SLO1 (SCOCO-like protein 1) in Saccharomyces cerevisiae

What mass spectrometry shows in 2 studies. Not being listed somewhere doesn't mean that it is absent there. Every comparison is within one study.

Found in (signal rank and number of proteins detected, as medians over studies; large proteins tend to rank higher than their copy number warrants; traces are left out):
* colonies | rank 1500 of 2500 (1 study)

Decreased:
* whi2 deletion vs wild type, in Saccharomyces cerevisiae P1 strain colonies grown 4 days on GMA medium: 1.5× (n=3)
* psr1 psr2 double deletion vs wild type, in Saccharomyces cerevisiae P1 strain colonies grown 4 days on GMA medium: 1.7× (n=3)
* pho81 deletion vs wild type, both under phosphate starvation, in Saccharomyces cerevisiae W303-derived yeast cells: 2.4× (n=3)
* atg13 pho81 double deletion vs wild type, both under phosphate starvation, in Saccharomyces cerevisiae W303-derived yeast cells: 2.1× (n=3)
* atg13 pho81 double deletion vs wild type, both under nitrogen starvation, in Saccharomyces cerevisiae W303-derived yeast cells: 1.6× (n=3)